**TNFAIP8L1 (Tumor necrosis factor alpha-induced protein 8-like protein 1) in Gallus gallus [Q5ZJU8]**

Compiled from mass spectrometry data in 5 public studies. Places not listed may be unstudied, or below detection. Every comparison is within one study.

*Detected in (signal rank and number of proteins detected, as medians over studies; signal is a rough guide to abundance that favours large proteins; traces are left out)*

- midbrain | no. 2300 of 5800 (1 study)
- chondrogenic micromass culture | no. 2800 of 5900 (1 study)
- DT40 cells | no. 3100 of 5100 (2 studies, 2100 to 4100)

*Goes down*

- chondrogenic micromass cultures from chicken embryonic limb bud chondroprogenitor cells; day 6 vs day 1 of chondrogenic culture: 3.3x (n=3)

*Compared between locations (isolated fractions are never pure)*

- Gallus gallus embryo cells; migrasomes (collagen) vs cell body: 1.5x higher (n=3)